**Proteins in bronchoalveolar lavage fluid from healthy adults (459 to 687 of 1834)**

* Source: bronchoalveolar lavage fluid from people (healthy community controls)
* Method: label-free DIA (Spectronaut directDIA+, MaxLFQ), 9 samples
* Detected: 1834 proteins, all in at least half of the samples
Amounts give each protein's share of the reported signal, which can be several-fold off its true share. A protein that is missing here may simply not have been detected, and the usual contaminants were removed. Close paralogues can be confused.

* PON1; 32 ppm
* EEF1D; 32 ppm
* GOT1; 31 ppm
* GLO1; 31 ppm
* ST3GAL6; 31 ppm, detected in 7 of 9
* FOLR1; 31 ppm
* PDLIM1; 31 ppm
* EPS8L2; 30 ppm
* EIF5A; 30 ppm
* KLK10; 30 ppm
* H3-3A; 30 ppm, detected in 6 of 9
* NCL; 30 ppm
* MUCL1; 30 ppm, detected in 7 of 9
* CTSS; 30 ppm
* PSMB2; 30 ppm
* ARPC3; 30 ppm
* KRT19; 30 ppm
* IGHV4-28; 30 ppm, detected in 8 of 9
* VPS26A; 30 ppm
* PA2G4; 30 ppm
* AKR7A2; 30 ppm
* UMPS; 30 ppm, detected in 7 of 9
* DNPH1; 29 ppm
* RAB1B; 29 ppm, detected in 5 of 9
* GNA11; 29 ppm
* CAPZA2; 29 ppm
* EFHD2; 29 ppm
* KLK11; 29 ppm
* CLIC6; 29 ppm
* PLS3; 29 ppm
* CYRIB; 29 ppm
* MUC4; 28 ppm
* CYBB; 28 ppm
* HEBP2; 28 ppm
* CD47; 28 ppm
* DPP4; 28 ppm
* PTGDS; 28 ppm
* NUDC; 28 ppm
* GMFB; 28 ppm
* STOM; 28 ppm
* AGR3; 28 ppm, detected in 5 of 9
* PAFAH1B2; 28 ppm
* CLEC3B; 27 ppm, detected in 8 of 9
* MAL2; 27 ppm
* VASP; 27 ppm
* LHPP; 27 ppm
* CDC37; 27 ppm
* GALE; 27 ppm, detected in 7 of 9
* PPP2CA; 27 ppm, detected in 8 of 9
* RAP1B; 27 ppm, detected in 6 of 9
* IGKV1-17; 27 ppm, detected in 8 of 9
* APCS; 27 ppm, detected in 8 of 9
* IGKV1-27; 27 ppm
* PNP; 27 ppm
* XPNPEP1; 27 ppm
* IGLV3-25; 26 ppm, detected in 6 of 9
* ATRN; 26 ppm
* AXL; 25 ppm
* ACTBL2; 25 ppm, detected in 8 of 9
* PTPN6; 25 ppm
* ITIH3; 25 ppm
* IGLV2-18; 25 ppm
* CPPED1; 25 ppm
* F11R; 25 ppm
* GCLC; 25 ppm
* OLA1; 25 ppm
* ARPC5; 25 ppm
* CHIT1; 25 ppm
* IGKV1D-16; 25 ppm
* STEAP4; 25 ppm
* ACYP1; 24 ppm
* IGLV1-36; 24 ppm
* SNX3; 24 ppm
* FBLN1; 24 ppm
* NAGK; 24 ppm
* NAXE; 24 ppm
* CCT7; 24 ppm
* PUDP; 24 ppm
* GNAI2; 24 ppm
* NUTF2; 24 ppm
* C1S; 24 ppm
* PCBP2; 23 ppm, detected in 8 of 9
* HSPA4; 23 ppm
* SHBG; 23 ppm, detected in 8 of 9
* PARVG; 23 ppm
* AP1B1; 23 ppm
* EIF4H; 23 ppm, detected in 8 of 9
* VTA1; 23 ppm
* RBKS; 23 ppm
* BTD; 23 ppm
* ACE; 23 ppm
* TP53I3; 23 ppm
* OSTF1; 23 ppm
* MPO; 23 ppm
* LZTFL1; 23 ppm
* SNX27; 23 ppm
* APEH; 22 ppm
* SLC3A2; 22 ppm
* HNMT; 22 ppm
* FCGR2A; 22 ppm
* TBCB; 22 ppm
* ACTR3; 22 ppm
* FERMT3; 22 ppm
* CSK; 22 ppm
* CD63; 22 ppm
* SAA4; 22 ppm, detected in 7 of 9
* GRB2; 22 ppm
* LPO; 22 ppm
* ARPC1B; 22 ppm
* HSPE1; 22 ppm, detected in 8 of 9
* HCLS1; 21 ppm, detected in 8 of 9
* PSMA2; 21 ppm
* TWF2; 21 ppm
* LRP1; 21 ppm
* PPT1; 21 ppm
* TCN1; 21 ppm
* RNASE1; 21 ppm
* PPID; 21 ppm
* RBBP9; 21 ppm
* PDIA4; 21 ppm
* PLEC; 21 ppm
* IGFALS; 21 ppm
* KPNB1; 21 ppm
* PLXDC2; 21 ppm
* PTGR1; 21 ppm
* PCMT1; 21 ppm
* CANX; 21 ppm
* GPX3; 20 ppm
* ARG1; 20 ppm
* CPM; 20 ppm
* IGLV3-19; 20 ppm, detected in 8 of 9
* CTSZ; 20 ppm
* HLA-DPA1; 20 ppm
* DYNLL2; 20 ppm
* IGHV1OR21-1; 20 ppm, detected in 7 of 9
* STARD10; 20 ppm
* SYNCRIP; 20 ppm
* TSN; 20 ppm
* TOLLIP; 20 ppm
* ALDH9A1; 20 ppm
* PTPRC; 20 ppm
* MDH2; 20 ppm
* ENOPH1; 20 ppm
* BAX; 20 ppm
* PSMD10; 20 ppm
* HNRNPC; 20 ppm, detected in 8 of 9
* S100A10; 20 ppm, detected in 8 of 9
* HSPA4L; 20 ppm
* VWA5A; 20 ppm
* PSMB8; 20 ppm
* TMSB4X; 20 ppm
* HSP90AB4P; 20 ppm, detected in 8 of 9
* RAN; 20 ppm
* HARS1; 20 ppm
* AGR2; 19 ppm
* CNTN6; 19 ppm
* SKP1; 19 ppm
* AHNAK; 19 ppm
* CPVL; 19 ppm
* CRYZ; 19 ppm
* BLMH; 19 ppm
* MAPRE1; 19 ppm
* HLA-C; 19 ppm
* ALPL; 19 ppm
* NQO2; 19 ppm
* DPYSL2; 19 ppm
* RRAS; 19 ppm
* IGHV2-5; 19 ppm, detected in 8 of 9
* IGLV5-45; 19 ppm, detected in 6 of 9
* HNRNPA3; 19 ppm
* SLC4A1; 19 ppm, detected in 6 of 9
* DDB1; 19 ppm
* APEX1; 19 ppm
* DBNL; 19 ppm
* SFN; 18 ppm
* PPA1; 18 ppm
* NIBAN2; 18 ppm
* POTEF; 18 ppm
* USP5; 18 ppm
* ANXA6; 18 ppm
* ANP32A; 18 ppm
* CD5L; 18 ppm
* ANXA13; 18 ppm
* ECM1; 18 ppm
* HPRT1; 18 ppm
* PITPNA; 18 ppm
* HEXA; 18 ppm
* EIF5; 18 ppm, detected in 8 of 9
* MSMB; 18 ppm, detected in 8 of 9
* GALNT5; 18 ppm
* CSF1; 18 ppm
* ABRACL; 18 ppm, detected in 8 of 9
* TMC4; 18 ppm
* ETF1; 17 ppm
* HK3; 17 ppm
* CD59; 17 ppm
* AHSA1; 17 ppm
* UFD1; 17 ppm
* IGHV3-73; 17 ppm, detected in 8 of 9
* NUDT14; 17 ppm
* SCGB3A1; 17 ppm, detected in 8 of 9
* SCRN1; 17 ppm
* PTGR2; 17 ppm
* RAD23A; 17 ppm, detected in 8 of 9
* PLBD1; 17 ppm
* PRKAR2A; 17 ppm
* CAST; 17 ppm
* CDC42; 17 ppm
* ERP29; 17 ppm
* APOD; 17 ppm
* CTNNB1; 17 ppm
* ALAD; 17 ppm
* TFG; 17 ppm, detected in 8 of 9
* RAD23B; 17 ppm
* GBA1; 17 ppm, detected in 6 of 9
* COPB2; 17 ppm
* CA6; 17 ppm, detected in 8 of 9
* GM2A; 17 ppm
* LGALS1; 17 ppm
* VAT1; 17 ppm
* USO1; 17 ppm
* NTM; 17 ppm, detected in 8 of 9
* RAC2; 16 ppm
* CD81; 16 ppm
* UGDH; 16 ppm
* IGKV1-16; 16 ppm, detected in 8 of 9
* COMT; 16 ppm
* PGM2; 16 ppm
* GAA; 16 ppm